**Bos taurus ALDH1L1 – 10-formyltetrahydrofolate dehydrogenase [A7YY67]**

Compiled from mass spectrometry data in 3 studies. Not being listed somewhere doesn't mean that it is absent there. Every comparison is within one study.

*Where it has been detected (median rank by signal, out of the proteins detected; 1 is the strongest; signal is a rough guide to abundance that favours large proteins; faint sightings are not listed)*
- kidney [no. 60 of 5200 (1 study)]
- cumulus cells [no. 1300 of 2100 (1 study)]

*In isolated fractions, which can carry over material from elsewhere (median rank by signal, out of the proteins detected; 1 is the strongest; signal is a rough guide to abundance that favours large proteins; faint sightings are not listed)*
- liver, membranes [no. 16 of 1000 (1 study)]